**PP_5099 (DUF4426 domain-containing protein), Pseudomonas putida [Q88CT1]**

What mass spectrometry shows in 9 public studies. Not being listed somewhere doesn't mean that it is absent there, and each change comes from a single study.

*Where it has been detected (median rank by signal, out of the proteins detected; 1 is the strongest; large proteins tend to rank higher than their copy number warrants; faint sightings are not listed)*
- cultured cells [no. 1100 of 2100 (9 studies, middle half 1100 to 1200)]

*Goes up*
- 24 h vs 8 h in tubes, in Pseudomonas putida KT2440 engineered strain 2595: 1.7-fold (n=3)

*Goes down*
- 0.5 uM PQQ vs DMSO, start-phase culture, in Pseudomonas putida KT2440 cells: 1.6-fold (n=4)
- 50 uM PQQ vs DMSO, start-phase culture, in Pseudomonas putida KT2440 cells: 2.6-fold (n=4)

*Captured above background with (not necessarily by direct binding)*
- PQQ2 probe vs native PQQ, in Pseudomonas putida KT2440 cells labeled in situ and enriched on streptavidin: 2.3-fold (n=4)